**Mus musculus Tubulin--tyrosine ligase-like protein 12 (Ttll12) (entries 1 to 187 of 375)**

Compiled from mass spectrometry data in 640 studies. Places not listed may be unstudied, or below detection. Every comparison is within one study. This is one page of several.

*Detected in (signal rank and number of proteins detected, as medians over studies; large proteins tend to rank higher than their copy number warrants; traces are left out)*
  iKras PDAC cells	no. 420 of 5100 (1 study)
  C2C12 cells	no. 460 of 6100 (2 studies, 400 to 530)
  CLU177 cells	no. 440 of 4100 (1 study)
  reticulocytes	no. 320 of 2000 (1 study)
  nucleus pulposus	no. 500 of 4300 (1 study)
  Pfa1 cells	no. 500 of 4100 (1 study)
  spleen T cells	no. 480 of 3300 (1 study)
  retinal progenitor cells	no. 580 of 4700 (1 study)
  germinal vesicle oocytes	no. 540 of 3800 (2 studies, 470 to 600)
  head	no. 670 of 5800 (1 study)
  pericytes	no. 620 of 5000 (1 study)
  NSC-34 cells	no. 720 of 6300 (1 study)
  TtT/GF cells	no. 410 of 2000 (1 study)
  neocortex	no. 660 of 5100 (1 study)
  lung fibroblasts	no. 790 of 7100 (1 study)
  preCFU-E bone marrow progenitors	no. 640 of 4400 (1 study)
  LM3 cells	no. 750 of 5800 (1 study)
  anterior presomitic mesoderm	no. 880 of 7500 (1 study)
  γδT17 cells	no. 800 of 6100 (1 study)
  muscle satellite cells	no. 530 of 2700 (1 study)
  somites	no. 890 of 7500 (1 study)
  AML12 cells	no. 660 of 4100 (3 studies, 620 to 920)
  MPC3 cells	no. 530 of 2500 (1 study)
  neuroblastoma tumor	no. 990 of 8200 (2 studies, 970 to 1000)
  oocytes	no. 660 of 3600 (5 studies, 280 to 880)
  bEnd.3 cells	no. 810 of 5300 (2 studies, 590 to 1000)
  LLC cells	no. 820 of 5500 (1 study)
  small cell lung cancer cells	no. 840 of 5700 (1 study)
  Neuro-2a cells	no. 810 of 5200 (4 studies, 420 to 2100)
  CGR8 cells	no. 860 of 6000 (1 study)
  cortical neurons (Mus musculus with West Nile virus)	no. 780 of 4800 (1 study)
  thymus	no. 1000 of 7800 (3 studies, 220 to 1000)
  posterior presomitic mesoderm	no. 980 of 7400 (1 study)
  spermatogonia	no. 890 of 5900 (2 studies, 700 to 1100)
  cortical astrocytes	no. 930 of 6500 (1 study)
  T cells	no. 900 of 6100 (3 studies, 880 to 1400)
  cytotoxic T cells	no. 940 of 6600 (5 studies, 840 to 1100)
  embryo head	no. 1000 of 7400 (1 study)
  MutuDC cells	no. 950 of 6400 (1 study)
  neural progenitor cells	no. 810 of 4600 (2 studies, 680 to 930)
  Ba/F3 cells	no. 840 of 4900 (3 studies, 670 to 860)
  reprogrammed hepatocytes	no. 740 of 3800 (1 study)
  cardiac endothelial cells	no. 560 of 2100 (1 study)
  MEF cells	no. 890 of 5100 (1 study)
  activated CD4+ T cells	no. 860 of 4600 (2 studies, 780 to 940)
  hippocampal neurons	no. 1100 of 7300 (2 studies, 890 to 1300)
  spermatocytes	no. 1100 of 7000 (1 study)
  gonadal adipose tissue	no. 1000 of 6400 (1 study)
  lung adenocarcinoma cells	no. 960 of 5500 (1 study)
  naive CD4+ T cells	no. 760 of 3500 (4 studies, 530 to 1500)
  lymph node fibroblastic reticular cells	no. 680 of 2800 (1 study)
  embryonic cerebral cortex	no. 1100 of 6200 (2 studies, 850 to 1300)
  spleen	no. 1100 of 6300 (12 studies, middle half 840 to 1700)
  late 2-cell embryo	no. 980 of 5200 (2 studies, 920 to 1000)
  skin fibroblasts	no. 990 of 5400 (1 study)
  gastruloids	no. 960 of 5000 (1 study)
  embryo	no. 1000 of 5400 (2 studies, 860 to 1100)
  immortalized bone marrow-derived macrophages	no. 970 of 5100 (3 studies, 670 to 2000)
  peripheral nerve	no. 740 of 2900 (1 study)
  B16 cells	no. 1000 of 5600 (1 study)
  8-cell embryo	no. 600 of 1900 (4 studies, 400 to 1100)
  fibroblasts	no. 1100 of 6400 (2 studies, 480 to 1700)
  embryonic fibroblasts	no. 990 of 5000 (25 studies, middle half 770 to 1500)
  NCU10K cells	no. 850 of 3600 (1 study)
  pancreatic epithelial cells	no. 1000 of 5400 (1 study)
  MII oocytes	no. 1000 of 5200 (3 studies, 670 to 1200)
  2-cell embryo	no. 620 of 1800 (2 studies, 540 to 720)
  late 1-cell embryo	no. 1100 of 5200 (2 studies, 980 to 1100)
  cortical cultures (Mus musculus with Human alphaherpesvirus 1)	no. 940 of 4100 (1 study)
  Th2 cells	no. 1200 of 7200 (2 studies, 1000 to 1500)
  4-cell embryo	no. 610 of 1700 (4 studies, 380 to 1000)
  blood progenitor cells	no. 1300 of 8300 (1 study)
  spinal cord neural stem cells	no. 1100 of 5400 (1 study)
  glomeruli	no. 1500 of 9700 (1 study)
  preMegE bone marrow progenitors	no. 980 of 4200 (1 study)
  lens fiber cells	no. 730 of 2300 (1 study)
  cortical cultures	no. 990 of 4200 (1 study)
  morula	no. 750 of 2400 (4 studies, 530 to 1200)
  AML cells	no. 1200 of 5600 (1 study)
  large intestine	no. 1300 of 7300 (1 study)
  full-grown oocytes	no. 880 of 3200 (2 studies, 810 to 940)
  diaphragm	no. 1200 of 6100 (1 study)
  1-cell embryo	no. 700 of 2000 (2 studies, 620 to 780)
  midbrain	no. 1100 of 5100 (1 study)
  pancreatic cancer cells	no. 1300 of 7100 (1 study)
  metaphase II oocytes	no. 640 of 1600 (1 study)
  tenocytes	no. 1200 of 6200 (1 study)
  proximal colon	no. 1200 of 5900 (1 study)
  bone marrow	no. 1100 of 4400 (4 studies, 540 to 1800)
  CD4+ T cells	no. 1200 of 6100 (9 studies, middle half 1000 to 1400)
  distal colon	no. 1200 of 6000 (1 study)
  mIMCD-3 cells	no. 1200 of 5100 (2 studies, 630 to 1700)
  spinal cord stem cell cultures	no. 1100 of 4900 (1 study)
  subcutaneous white adipose tissue	no. 1300 of 6100 (3 studies, 1200 to 2400)
  lymph node T cells	no. 1400 of 7000 (1 study)
  NIH-3T3 cells	no. 1100 of 4300 (9 studies, middle half 880 to 1400)
  neural stem cells	no. 970 of 3600 (4 studies, 610 to 1400)
  cardiac outflow tract	no. 1300 of 6200 (1 study)
  bone marrow pro/pre-B cells	no. 1100 of 4200 (1 study)
  gastric epithelial cells	no. 1100 of 4400 (1 study)
  ovary	no. 1400 of 6900 (2 studies, 1200 to 1500)
  liver sinusoidal endothelial cells	no. 1300 of 6500 (1 study)
  sciatic nerve	no. 1200 of 5500 (6 studies, 640 to 2700)
  calvarial osteoblasts	no. 1200 of 4800 (1 study)
  liver endothelial cells	no. 1100 of 4100 (1 study)
  podocytes	no. 1300 of 5500 (2 studies, 530 to 2000)
  CD8+ T cells	no. 1400 of 6500 (15 studies, middle half 1100 to 1600)
  immortalized macrophages	no. 1000 of 3400 (2 studies, 690 to 1300)
  B16-F10 cells	no. 1500 of 7400 (1 study)
  pancreatic islets	no. 1500 of 7200 (4 studies, 1300 to 2100)
  CT26 cells	no. 790 of 2100 (1 study)
  lung tumor-derived cells	no. 740 of 1800 (1 study)
  splenic CD4+ T cells	no. 720 of 1700 (1 study)
  cortico-hippocampal neurons	no. 1100 of 3800 (1 study)
  ileum	no. 1400 of 6100 (1 study)
  femur	no. 1400 of 6200 (1 study)
  primary neurons	no. 1700 of 9200 (1 study)
  cancer-associated fibroblasts	no. 1400 of 5500 (1 study)
  pancreatic cancer organoids	no. 1300 of 5100 (1 study)
  ML-1 cells	no. 1500 of 7000 (1 study)
  cortical neurons	no. 1300 of 5200 (8 studies, middle half 830 to 1500)
  kidney glomerulus	no. 1800 of 8800 (1 study)
  BV-2 cells	no. 1500 of 6100 (4 studies, 920 to 1800)
  MH22a cells	no. 1500 of 6300 (1 study)
  oocytes and preimplantation embryos	no. 970 of 2600 (1 study)
  C2C12 myoblasts	no. 780 of 1700 (1 study)
  testis	no. 1400 of 5200 (9 studies, middle half 880 to 1400)
  kidney medullary cells	no. 1200 of 4200 (1 study)
  N9 microglia	no. 1500 of 6300 (1 study)
  T-cell blasts	no. 1200 of 4100 (1 study)
  pancreas	no. 1600 of 7000 (3 studies, 890 to 2200)
  pelvis	no. 1500 of 6100 (1 study)
  BMA3.1A7 cells	no. 1400 of 5500 (1 study)
  naive CD8+ T cells	no. 1300 of 4700 (2 studies, 1100 to 1600)
  blastocyst	no. 1300 of 4300 (4 studies, 990 to 2000)
  colon (Mus musculus with Citrobacter rodentium)	no. 1400 of 4700 (1 study)
  forearm bone	no. 1600 of 6400 (1 study)
  IMG microglial cells	no. 1800 of 7700 (2 studies, 1500 to 2100)
  MIN6 cells	no. 1500 of 5600 (2 studies, 880 to 2200)
  lung	no. 1600 of 5700 (18 studies, middle half 1100 to 2100)
  astrocytes	no. 1700 of 6800 (2 studies, 700 to 2700)
  Y1 cells	no. 1200 of 3400 (1 study)
  C2C12 myotubes	no. 1300 of 3700 (4 studies, 1000 to 1500)
  muscle	no. 1200 of 3500 (1 study)
  primary myoblasts	no. 1500 of 5000 (2 studies, 1200 to 1800)
  blood plasma	no. 1000 of 2400 (1 study)
  stomach	no. 1900 of 7700 (3 studies, 970 to 2000)
  small intestine	no. 1600 of 6000 (2 studies, 1500 to 1800)
  jejunum	no. 1700 of 6700 (2 studies, 1700 to 1800)
  visceral adipose tissue	no. 1700 of 6300 (2 studies, 1500 to 1900)
  retina	no. 1400 of 4500 (9 studies, middle half 1200 to 2000)
  Hoxb8 progenitor cells	no. 1500 of 4800 (1 study)
  rectus femoris muscle	no. 1100 of 2700 (1 study)
  lung tumor	no. 1500 of 5000 (2 studies, 1100 to 2000)
  natural killer cells	no. 1500 of 4600 (2 studies, 1100 to 1800)
  RAW264.7 cells	no. 1600 of 5100 (4 studies, 1200 to 2000)
  tail tendon	no. 1100 of 2300 (1 study)
  embryonic stem cells	no. 1600 of 5000 (24 studies, middle half 1200 to 1700)
  granulosa cells	no. 1300 of 3200 (1 study)
  paw skin	no. 1800 of 6900 (2 studies, 1500 to 2200)
  Hepa 1-6 cells	no. 1800 of 6100 (2 studies, 980 to 2500)
  mammary tumor cells	no. 1200 of 2800 (2 studies, 990 to 1400)
  thoracic aorta	no. 2000 of 7900 (1 study)
  subcutaneous adipose tissue	no. 1800 of 6200 (2 studies, 1500 to 2100)
  lens	no. 1300 of 3100 (2 studies, 1200 to 1300)
  activated B cells	no. 2000 of 7800 (2 studies, 1700 to 2300)
  back skin	no. 1400 of 3600 (1 study)
  J774A.1 cells	no. 1800 of 5900 (1 study)
  activated splenocytes	no. 1700 of 5000 (1 study)
  muscle stem cells	no. 1800 of 5900 (2 studies, 1000 to 2500)
  E0771 cells	no. 1800 of 6000 (1 study)
  B cells	no. 2000 of 6800 (2 studies, 1300 to 2600)
  intestinal organoids	no. 1700 of 5300 (2 studies, 1400 to 2100)
  mast cells	no. 1900 of 6600 (1 study)
  calvaria	no. 1600 of 4600 (1 study)
  neural retina	no. 1900 of 6200 (2 studies, 1500 to 2300)
  pre-B cells	no. 1300 of 3000 (2 studies, 910 to 1700)
  Th17 cells	no. 1600 of 4600 (2 studies, 1300 to 2000)
  preosteoclasts	no. 1800 of 5600 (1 study)
  kidney tubules	no. 1900 of 6100 (2 studies, 1800 to 2000)
  kidney	no. 1800 of 5500 (20 studies, middle half 1700 to 2300)
  bone marrow inflammatory monocytes	no. 2000 of 6700 (1 study)
  forepaw	no. 1500 of 3500 (1 study)
  induced regulatory T cells	no. 1500 of 3800 (1 study)
  forebrain	no. 2200 of 7600 (1 study)
  hypothalamus	no. 2000 of 6200 (6 studies, 1500 to 3000)
  mini-oocytes	no. 2000 of 6000 (1 study)